Title: Compounds identified in a raw carrot (Daucus carota) ethanol extract by LC-MS/MS

Raw carrot was extracted with ethanol and profiled by reversed-phase liquid chromatography with tandem mass spectrometry in positive ion mode. Compounds were named by matching fragmentation spectra against reference libraries, so only a small subset of the metabolites present can be identified this way.

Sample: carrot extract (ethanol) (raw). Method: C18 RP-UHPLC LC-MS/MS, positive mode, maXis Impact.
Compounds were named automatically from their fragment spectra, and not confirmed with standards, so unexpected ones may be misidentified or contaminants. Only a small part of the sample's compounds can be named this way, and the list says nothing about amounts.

- N6-Threonylcarbamoyladenosine
- Pantothenic acid
- Tryptophan
- Tyrosine

The identified compounds are mostly primary metabolites, including the aromatic amino acids tryptophan and tyrosine and pantothenic acid (vitamin B5). N6-threonylcarbamoyladenosine is a modified nucleoside found in transfer RNA and is most likely released as RNA breaks down.